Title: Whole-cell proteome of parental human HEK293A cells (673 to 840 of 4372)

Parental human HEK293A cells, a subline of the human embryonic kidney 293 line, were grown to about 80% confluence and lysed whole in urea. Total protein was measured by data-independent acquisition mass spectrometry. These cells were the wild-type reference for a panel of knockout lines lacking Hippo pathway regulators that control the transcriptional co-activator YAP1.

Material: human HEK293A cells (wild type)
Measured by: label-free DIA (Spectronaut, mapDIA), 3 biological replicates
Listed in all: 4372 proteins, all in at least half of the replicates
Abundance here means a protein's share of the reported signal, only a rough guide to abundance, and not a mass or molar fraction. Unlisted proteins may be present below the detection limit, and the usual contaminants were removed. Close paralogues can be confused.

{"gene name": "TIMM13", "description": "Mitochondrial import inner membrane translocase subunit Tim13", "amount (%)": 0.032}
{"gene name": "KRT19", "description": "Keratin, type I cytoskeletal 19", "amount (%)": 0.031}
{"gene name": "SLC25A4", "description": "ADP/ATP translocase 1", "amount (%)": 0.031}
{"gene name": "RBM14", "description": "RNA-binding protein 14", "amount (%)": 0.031}
{"gene name": "APOO", "description": "MICOS complex subunit MIC26", "amount (%)": 0.031}
{"gene name": "PGM2", "description": "Phosphopentomutase", "amount (%)": 0.031}
{"gene name": "DPM1", "description": "Dolichol-phosphate mannosyltransferase subunit 1", "amount (%)": 0.031}
{"gene name": "TSR1", "description": "Pre-rRNA-processing protein TSR1 homolog", "amount (%)": 0.031}
{"gene name": "CDK2", "description": "Cyclin-dependent kinase 2", "amount (%)": 0.031}
{"gene name": "HK1", "description": "Hexokinase-1", "amount (%)": 0.031}
{"gene name": "LYPLA1", "description": "Acyl-protein thioesterase 1", "amount (%)": 0.031}
{"gene name": "SMC4", "description": "Structural maintenance of chromosomes protein 4", "amount (%)": 0.031}
{"gene name": "HNRNPL", "description": "Heterogeneous nuclear ribonucleoprotein L", "amount (%)": 0.031}
{"gene name": "AP3B1", "description": "AP-3 complex subunit beta-1", "amount (%)": 0.031}
{"gene name": "GPS1", "description": "COP9 signalosome complex subunit 1", "amount (%)": 0.031}
{"gene name": "APMAP", "description": "Adipocyte plasma membrane-associated protein", "amount (%)": 0.031}
{"gene name": "SNRNP200", "description": "U5 small nuclear ribonucleoprotein 200 kDa helicase", "amount (%)": 0.031}
{"gene name": "TPR", "description": "Nucleoprotein TPR", "amount (%)": 0.031}
{"gene name": "TUBB3", "description": "Tubulin beta-3 chain", "amount (%)": 0.031}
{"gene name": "MAD2L1", "description": "Mitotic spindle assembly checkpoint protein MAD2A", "amount (%)": 0.03}
{"gene name": "TRIP13", "description": "Pachytene checkpoint protein 2 homolog", "amount (%)": 0.03}
{"gene name": "RPLP0", "description": "Large ribosomal subunit protein uL10", "amount (%)": 0.03}
{"gene name": "TLN1", "description": "Talin-1", "amount (%)": 0.03}
{"gene name": "NDUFS3", "description": "NADH dehydrogenase [ubiquinone] iron-sulfur protein 3, mitochondrial", "amount (%)": 0.03}
{"gene name": "STRAP", "description": "Serine-threonine kinase receptor-associated protein", "amount (%)": 0.03}
{"gene name": "SRP14", "description": "Signal recognition particle 14 kDa protein", "amount (%)": 0.03}
{"gene name": "PTPA", "description": "Serine/threonine-protein phosphatase 2A activator", "amount (%)": 0.03}
{"gene name": "ATP5MF", "description": "ATP synthase F(0) complex subunit f, mitochondrial", "amount (%)": 0.03}
{"gene name": "SRSF6", "description": "Serine/arginine-rich splicing factor 6", "amount (%)": 0.03}
{"gene name": "DAP3", "description": "Small ribosomal subunit protein mS29", "amount (%)": 0.03}
{"gene name": "DTD1", "description": "D-aminoacyl-tRNA deacylase 1", "amount (%)": 0.03}
{"gene name": "HTATSF1", "description": "17S U2 SnRNP complex component HTATSF1", "amount (%)": 0.03}
{"gene name": "PSMC1", "description": "26S proteasome regulatory subunit 4", "amount (%)": 0.03}
{"gene name": "HCFC1", "description": "Host cell factor 1", "amount (%)": 0.03}
{"gene name": "SF3A3", "description": "Splicing factor 3A subunit 3", "amount (%)": 0.03}
{"gene name": "DDX42", "description": "ATP-dependent RNA helicase DDX42", "amount (%)": 0.03}
{"gene name": "MRPL23", "description": "Large ribosomal subunit protein uL23m", "amount (%)": 0.03}
{"gene name": "DCTN4", "description": "Dynactin subunit 4", "amount (%)": 0.029}
{"gene name": "EIF4G2", "description": "Eukaryotic translation initiation factor 4 gamma 2", "amount (%)": 0.029}
{"gene name": "PSMC4", "description": "26S proteasome regulatory subunit 6B", "amount (%)": 0.029}
{"gene name": "NDUFA4", "description": "Cytochrome c oxidase subunit NDUFA4", "amount (%)": 0.029}
{"gene name": "AARS1", "description": "Alanine--tRNA ligase, cytoplasmic", "amount (%)": 0.029}
{"gene name": "AKR7A2", "description": "Aflatoxin B1 aldehyde reductase member 2", "amount (%)": 0.029}
{"gene name": "STT3A", "description": "Dolichyl-diphosphooligosaccharide--protein glycosyltransferase subunit STT3A", "amount (%)": 0.029}
{"gene name": "NIT2", "description": "Omega-amidase NIT2", "amount (%)": 0.029}
{"gene name": "HYOU1", "description": "Hypoxia up-regulated protein 1", "amount (%)": 0.029}
{"gene name": "CORO1B", "description": "Coronin-1B", "amount (%)": 0.029}
{"gene name": "CALD1", "description": "Caldesmon", "amount (%)": 0.029}
{"gene name": "EIF2S3", "description": "Eukaryotic translation initiation factor 2 subunit 3", "amount (%)": 0.029}
{"gene name": "CORO1C", "description": "Coronin-1C", "amount (%)": 0.029}
{"gene name": "SERPINB6", "description": "Serpin B6", "amount (%)": 0.029}
{"gene name": "RTN3", "description": "Reticulon-3", "amount (%)": 0.029}
{"gene name": "PAK2", "description": "Serine/threonine-protein kinase PAK 2", "amount (%)": 0.029}
{"gene name": "CMBL", "description": "Carboxymethylenebutenolidase homolog", "amount (%)": 0.029}
{"gene name": "CAPNS1", "description": "Calpain small subunit 1", "amount (%)": 0.029}
{"gene name": "TM9SF3", "description": "Transmembrane 9 superfamily member 3", "amount (%)": 0.029}
{"gene name": "SAR1A", "description": "Small COPII coat GTPase SAR1A", "amount (%)": 0.029}
{"gene name": "TXNDC17", "description": "Thioredoxin domain-containing protein 17", "amount (%)": 0.029}
{"gene name": "SSBP1", "description": "Single-stranded DNA-binding protein, mitochondrial", "amount (%)": 0.028}
{"gene name": "ACTL6A", "description": "Actin-like protein 6A", "amount (%)": 0.028}
{"gene name": "EBNA1BP2", "description": "Probable rRNA-processing protein EBP2", "amount (%)": 0.028}
{"gene name": "LSM12", "description": "Protein LSM12", "amount (%)": 0.028}
{"gene name": "SPCS2", "description": "Signal peptidase complex subunit 2", "amount (%)": 0.028}
{"gene name": "RAB2A", "description": "Ras-related protein Rab-2A", "amount (%)": 0.028}
{"gene name": "DHCR7", "description": "7-dehydrocholesterol reductase", "amount (%)": 0.028}
{"gene name": "ACADM", "description": "Medium-chain specific acyl-CoA dehydrogenase, mitochondrial", "amount (%)": 0.028}
{"gene name": "DCTN1", "description": "Dynactin subunit 1", "amount (%)": 0.028}
{"gene name": "TOR1AIP1", "description": "Torsin-1A-interacting protein 1", "amount (%)": 0.028}
{"gene name": "SARS1", "description": "Serine--tRNA ligase, cytoplasmic", "amount (%)": 0.028}
{"gene name": "UMPS", "description": "Uridine 5'-monophosphate synthase", "amount (%)": 0.028}
{"gene name": "LUC7L2", "description": "Putative RNA-binding protein Luc7-like 2", "amount (%)": 0.028}
{"gene name": "PDCD10", "description": "Programmed cell death protein 10", "amount (%)": 0.028}
{"gene name": "AASDHPPT", "description": "L-aminoadipate-semialdehyde dehydrogenase-phosphopantetheinyl transferase", "amount (%)": 0.028}
{"gene name": "PAFAH1B3", "description": "Platelet-activating factor acetylhydrolase IB subunit alpha1", "amount (%)": 0.028}
{"gene name": "MACROD1", "description": "ADP-ribose glycohydrolase MACROD1", "amount (%)": 0.028}
{"gene name": "SYNCRIP", "description": "Heterogeneous nuclear ribonucleoprotein Q", "amount (%)": 0.028}
{"gene name": "STUB1", "description": "E3 ubiquitin-protein ligase CHIP", "amount (%)": 0.028}
{"gene name": "PTPN1", "description": "Tyrosine-protein phosphatase non-receptor type 1", "amount (%)": 0.028}
{"gene name": "AP1B1", "description": "AP-1 complex subunit beta-1", "amount (%)": 0.028}
{"gene name": "CHLSN", "description": "Protein cholesin", "amount (%)": 0.028}
{"gene name": "PDCL3", "description": "Phosducin-like protein 3", "amount (%)": 0.027}
{"gene name": "NANS", "description": "N-acetylneuraminate-9-phosphate synthase", "amount (%)": 0.027}
{"gene name": "CSTB", "description": "Cystatin-B", "amount (%)": 0.027}
{"gene name": "PPAT", "description": "Amidophosphoribosyltransferase", "amount (%)": 0.027}
{"gene name": "NTPCR", "description": "Cancer-related nucleoside-triphosphatase", "amount (%)": 0.027}
{"gene name": "PDHA1", "description": "Pyruvate dehydrogenase E1 component subunit alpha, somatic form, mitochondrial", "amount (%)": 0.027}
{"gene name": "RPS6KA3", "description": "Ribosomal protein S6 kinase alpha-3", "amount (%)": 0.027}
{"gene name": "SEC16A", "description": "Protein transport protein Sec16A", "amount (%)": 0.027}
{"gene name": "DLST", "description": "Dihydrolipoyllysine-residue succinyltransferase component of 2-oxoglutarate dehydrogenase complex, mitochondrial", "amount (%)": 0.027}
{"gene name": "AKAP12", "description": "A-kinase anchor protein 12", "amount (%)": 0.027}
{"gene name": "EIF3E", "description": "Eukaryotic translation initiation factor 3 subunit E", "amount (%)": 0.027}
{"gene name": "EEF1E1", "description": "Eukaryotic translation elongation factor 1 epsilon-1", "amount (%)": 0.027}
{"gene name": "RLIG1", "description": "RNA ligase 1", "amount (%)": 0.027}
{"gene name": "LPCAT1", "description": "Lysophosphatidylcholine acyltransferase 1", "amount (%)": 0.027}
{"gene name": "NADK2", "description": "NAD kinase 2, mitochondrial", "amount (%)": 0.027}
{"gene name": "MRPL22", "description": "Large ribosomal subunit protein uL22m", "amount (%)": 0.027}
{"gene name": "G3BP2", "description": "Ras GTPase-activating protein-binding protein 2", "amount (%)": 0.027}
{"gene name": "CPOX", "description": "Oxygen-dependent coproporphyrinogen-III oxidase, mitochondrial", "amount (%)": 0.027}
{"gene name": "TIMM44", "description": "Mitochondrial import inner membrane translocase subunit TIM44", "amount (%)": 0.027}
{"gene name": "TRMT112", "description": "Multifunctional methyltransferase subunit TRM112-like protein", "amount (%)": 0.027}
{"gene name": "MTHFD2", "description": "Bifunctional methylenetetrahydrofolate dehydrogenase/cyclohydrolase, mitochondrial", "amount (%)": 0.027}
{"gene name": "ALDH2", "description": "Aldehyde dehydrogenase, mitochondrial", "amount (%)": 0.027}
{"gene name": "TACO1", "description": "Translational activator of cytochrome c oxidase 1", "amount (%)": 0.027}
{"gene name": "UBE2M", "description": "NEDD8-conjugating enzyme Ubc12", "amount (%)": 0.027}
{"gene name": "ECH1", "description": "Delta(3,5)-Delta(2,4)-dienoyl-CoA isomerase, mitochondrial", "amount (%)": 0.026}
{"gene name": "NSDHL", "description": "Sterol-4-alpha-carboxylate 3-dehydrogenase, decarboxylating", "amount (%)": 0.026}
{"gene name": "RBM8A", "description": "RNA-binding protein 8A", "amount (%)": 0.026}
{"gene name": "PPP1R14B", "description": "Protein phosphatase 1 regulatory subunit 14B", "amount (%)": 0.026}
{"gene name": "EHD4", "description": "EH domain-containing protein 4", "amount (%)": 0.026}
{"gene name": "TOMM22", "description": "Mitochondrial import receptor subunit TOM22 homolog", "amount (%)": 0.026}
{"gene name": "PNPT1", "description": "Polyribonucleotide nucleotidyltransferase 1, mitochondrial", "amount (%)": 0.026}
{"gene name": "RPS15", "description": "Small ribosomal subunit protein uS19", "amount (%)": 0.026}
{"gene name": "MAT2B", "description": "Methionine adenosyltransferase 2 subunit beta", "amount (%)": 0.026}
{"gene name": "ITPA", "description": "Inosine triphosphate pyrophosphatase", "amount (%)": 0.026}
{"gene name": "MTDH", "description": "Protein LYRIC", "amount (%)": 0.026}
{"gene name": "HNRNPA0", "description": "Heterogeneous nuclear ribonucleoprotein A0", "amount (%)": 0.026}
{"gene name": "MRPL9", "description": "Large ribosomal subunit protein bL9m", "amount (%)": 0.026}
{"gene name": "ZNF207", "description": "BUB3-interacting and GLEBS motif-containing protein ZNF207", "amount (%)": 0.026}
{"gene name": "RAC1", "description": "Ras-related C3 botulinum toxin substrate 1", "amount (%)": 0.026}
{"gene name": "DECR1", "description": "2,4-dienoyl-CoA reductase [(3E)-enoyl-CoA-producing], mitochondrial", "amount (%)": 0.026}
{"gene name": "SNRPF", "description": "Small nuclear ribonucleoprotein F", "amount (%)": 0.026}
{"gene name": "POR", "description": "NADPH--cytochrome P450 reductase", "amount (%)": 0.026}
{"gene name": "PDXDC1", "description": "Pyridoxal-dependent decarboxylase domain-containing protein 1", "amount (%)": 0.026}
{"gene name": "RTCB", "description": "RNA-splicing ligase RtcB homolog", "amount (%)": 0.026}
{"gene name": "MRE11", "description": "Double-strand break repair protein MRE11", "amount (%)": 0.026}
{"gene name": "LAMP1", "description": "Lysosome-associated membrane glycoprotein 1", "amount (%)": 0.026}
{"gene name": "KIF11", "description": "Kinesin-like protein KIF11", "amount (%)": 0.026}
{"gene name": "PPM1G", "description": "Protein phosphatase 1G", "amount (%)": 0.026}
{"gene name": "COPS8", "description": "COP9 signalosome complex subunit 8", "amount (%)": 0.026}
{"gene name": "PFDN5", "description": "Prefoldin subunit 5", "amount (%)": 0.026}
{"gene name": "RTRAF", "description": "RNA transcription, translation and transport factor protein", "amount (%)": 0.025}
{"gene name": "DCXR", "description": "L-xylulose reductase", "amount (%)": 0.025}
{"gene name": "FKBP8", "description": "Peptidyl-prolyl cis-trans isomerase FKBP8", "amount (%)": 0.025}
{"gene name": "ARF5", "description": "ADP-ribosylation factor 5", "amount (%)": 0.025}
{"gene name": "PSMD9", "description": "26S proteasome non-ATPase regulatory subunit 9", "amount (%)": 0.025}
{"gene name": "PSMD12", "description": "26S proteasome non-ATPase regulatory subunit 12", "amount (%)": 0.025}
{"gene name": "LGALS1", "description": "Galectin-1", "amount (%)": 0.025}
{"gene name": "DNAJA3", "description": "DnaJ homolog subfamily A member 3, mitochondrial", "amount (%)": 0.025}
{"gene name": "IGF2BP2", "description": "Insulin-like growth factor 2 mRNA-binding protein 2", "amount (%)": 0.025}
{"gene name": "ANXA4", "description": "Annexin A4", "amount (%)": 0.025}
{"gene name": "YWHAG", "description": "14-3-3 protein gamma", "amount (%)": 0.025}
{"gene name": "IDH3B", "description": "Isocitrate dehydrogenase [NAD] subunit beta, mitochondrial", "amount (%)": 0.025}
{"gene name": "DAZAP1", "description": "DAZ-associated protein 1", "amount (%)": 0.025}
{"gene name": "ECPAS", "description": "Proteasome adapter and scaffold protein ECM29", "amount (%)": 0.025}
{"gene name": "ACAA2", "description": "3-ketoacyl-CoA thiolase, mitochondrial", "amount (%)": 0.025}
{"gene name": "AP3S1", "description": "AP-3 complex subunit sigma-1", "amount (%)": 0.025}
{"gene name": "PRPF8", "description": "Pre-mRNA-processing-splicing factor 8", "amount (%)": 0.025}
{"gene name": "SCAMP3", "description": "Secretory carrier-associated membrane protein 3", "amount (%)": 0.025}
{"gene name": "HNRNPH3", "description": "Heterogeneous nuclear ribonucleoprotein H3", "amount (%)": 0.025}
{"gene name": "PSMA4", "description": "Proteasome subunit alpha type-4", "amount (%)": 0.025}
{"gene name": "M6PR", "description": "Cation-dependent mannose-6-phosphate receptor", "amount (%)": 0.025}
{"gene name": "RBBP7", "description": "Histone-binding protein RBBP7", "amount (%)": 0.025}
{"gene name": "PFKL", "description": "ATP-dependent 6-phosphofructokinase, liver type", "amount (%)": 0.025}
{"gene name": "RBBP4", "description": "Histone-binding protein RBBP4", "amount (%)": 0.025}
{"gene name": "PPA2", "description": "Inorganic pyrophosphatase 2, mitochondrial", "amount (%)": 0.025}
{"gene name": "NOP2", "description": "28S rRNA (cytosine(4447)-C(5))-methyltransferase", "amount (%)": 0.025}
{"gene name": "SF3B1", "description": "Splicing factor 3B subunit 1", "amount (%)": 0.025}
{"gene name": "PAFAH1B1", "description": "Platelet-activating factor acetylhydrolase IB subunit beta", "amount (%)": 0.025}
{"gene name": "CNBP", "description": "CCHC-type zinc finger nucleic acid binding protein", "amount (%)": 0.025}
{"gene name": "CD44", "description": "CD44 antigen", "amount (%)": 0.025}
{"gene name": "YARS1", "description": "Tyrosine--tRNA ligase, cytoplasmic", "amount (%)": 0.025}
{"gene name": "PMPCA", "description": "Mitochondrial-processing peptidase subunit alpha", "amount (%)": 0.025}
{"gene name": "SH3BGRL", "description": "Adapter SH3BGRL", "amount (%)": 0.025}
{"gene name": "NME3", "description": "Nucleoside diphosphate kinase 3", "amount (%)": 0.025}
{"gene name": "HSPA4L", "description": "Heat shock 70 kDa protein 4L", "amount (%)": 0.024}
{"gene name": "LMNA", "description": "Prelamin-A/C", "amount (%)": 0.024}
{"gene name": "ARFGAP2", "description": "ADP-ribosylation factor GTPase-activating protein 2", "amount (%)": 0.024}
{"gene name": "NAPA", "description": "Alpha-soluble NSF attachment protein", "amount (%)": 0.024}